# Saccharomyces cerevisiae LSM5 – LSM complex subunit LSM5

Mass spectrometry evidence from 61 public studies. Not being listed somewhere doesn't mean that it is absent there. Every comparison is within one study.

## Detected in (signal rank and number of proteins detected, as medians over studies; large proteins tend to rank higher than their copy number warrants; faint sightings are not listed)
* colonies [#500 of 2500 (1 study)]
* cultured cells [#1100 of 3300 (53 studies, middle half 700 to 1400)]
* meiotic cells [#1300 of 2600 (1 study)]

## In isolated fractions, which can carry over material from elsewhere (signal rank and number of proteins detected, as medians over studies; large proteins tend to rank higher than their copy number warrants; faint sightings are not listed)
* cultured cells, 6,000 g pellet [#630 of 4000 (1 study)]
* cultured cells, 12,000 g pellet [#610 of 3600 (1 study)]
* cultured cells, 1,000 g pellet [#630 of 3900 (1 study)]
* cultured cells, 3,000 g pellet [#740 of 3900 (1 study)]
* cultured cells, 24,000 g pellet [#710 of 3400 (1 study)]
* cultured cells, nucleus [#740 of 3300 (1 study)]
* cultured cells, soluble fraction [#700 of 2700 (1 study)]
* cultured cells, 78,000 g pellet [#800 of 2800 (1 study)]
* cultured cells, insoluble fraction [#930 of 3200 (1 study)]

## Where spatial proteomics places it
* cytosol [yeast cells]

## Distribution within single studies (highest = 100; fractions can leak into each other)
* fractions of cultured cells: 6,000 g pellet 100, 1,000 g pellet 99, 3,000 g pellet 83, 12,000 g pellet 79, down to cytosol 23

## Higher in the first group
* Saccharomyces cerevisiae cells; 42 °C for 60 min vs 25 °C, Hsf1-depleted Msn2/4-deleted cells: 2.2× (n=3)

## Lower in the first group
* exponentially growing Saccharomyces cerevisiae W303 cells in YEPD medium at 25 °C; ubc4 deletion vs wild type: 1.4× (n=3)

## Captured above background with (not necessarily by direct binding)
* TAP-tag purifications from Saccharomyces cerevisiae cells vs total protein extract of Saccharomyces cerevisiae cells; Dhh1-TAP pull-down vs total extract: 660× (n=3)
* TAP-tag purifications from Saccharomyces cerevisiae cells vs total protein extract of Saccharomyces cerevisiae cells; Lsm1-TAP pull-down vs total extract: 820× (n=3)
* TAP-tag purifications from Saccharomyces cerevisiae cells vs total protein extract of Saccharomyces cerevisiae cells; Lsm7-TAP pull-down vs total extract: 920× (n=3)
* TAP-tag purifications from Saccharomyces cerevisiae cells vs total protein extract of Saccharomyces cerevisiae cells; Pab1-TAP pull-down vs total extract: 3.7× (n=3)
* TAP-tag purifications from Saccharomyces cerevisiae cells vs total protein extract of Saccharomyces cerevisiae cells; Pat1-TAP pull-down vs total extract: 740× (n=3)
* Saccharomyces cerevisiae eIF2A-TAP strain with catalytic-dead Xrn1 (D206A), grown in YPGlu medium; eIF2A-TAP pull-down vs total lysate input: 3× (n=6)
* anti-FLAG pull-downs from Saccharomyces cerevisiae cells; FLAG-tagged Jlp2 pull-down vs HA-tagged Jlp2 control: quantified only in Jlp2-FLAG (n=4)